## Malic enzyme (ME3), Cavia porcellus

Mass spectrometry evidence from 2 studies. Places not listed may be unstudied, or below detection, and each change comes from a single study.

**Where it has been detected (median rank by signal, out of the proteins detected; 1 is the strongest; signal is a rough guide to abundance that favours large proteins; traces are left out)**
- cochlea	no. 860 of 1300 (1 study)
- retina	no. 2500 of 6600 (1 study)
- choroid	no. 4000 of 6700 (1 study)
- sclera	no. 4200 of 6100 (1 study)